# Nek8 – Serine/threonine-protein kinase Nek8, Mus musculus [Q91ZR4]

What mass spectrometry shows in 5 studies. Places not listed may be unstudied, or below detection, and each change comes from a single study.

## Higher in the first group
* 50 nM rapamycin (40 h) vs DMSO in Ctu1 knockout cells — mouse EPP2 pancreatic cancer cells with doxycycline-induced Cas9 — 1.7× (n=5)
* Lrrc58 siRNA A vs scramble siRNA — primary hepatocytes isolated from mouse liver, cultured — 2.3× (n=5)
* Lrrc58 siRNA B vs scramble siRNA — primary hepatocytes isolated from mouse liver, cultured — 1.4× (n=5)

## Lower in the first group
* Myc knockout vs control — splenic follicular B cells from mice, sorted and activated in culture with anti-IgM and IL-4 for 24 h — 2.1× (n=3)
* 6-AN/Cys@ZIF-8 (24 h) vs untreated — mouse Hepa1-6 hepatoma cells — 1.7× (n=4)
* low arginine vs normal arginine medium, both with DMSO — mouse MBEC4 brain microvascular endothelial cells — 2.1× (n=3)